Gallus gallus PI4KA – 1-phosphatidylinositol 4-kinase

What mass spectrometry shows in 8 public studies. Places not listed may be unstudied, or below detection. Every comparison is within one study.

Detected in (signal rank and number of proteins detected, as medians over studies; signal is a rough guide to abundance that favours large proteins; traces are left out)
- DT40 cells  #1800 of 5100 (2 studies, 1700 to 2000)
- bursa of Fabricius (Gallus gallus with Reticuloendotheliosis virus)  #2500 of 5600 (1 study)
- brain  #2900 of 6300 (1 study)
- chondrogenic micromass culture  #3400 of 5900 (1 study)
- midbrain  #3500 of 5800 (1 study)
- liver  #3500 of 5300 (1 study)

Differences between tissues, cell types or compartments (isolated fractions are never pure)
- Gallus gallus embryo cells | migrasomes (collagen) vs cell body | 2x higher (n=3)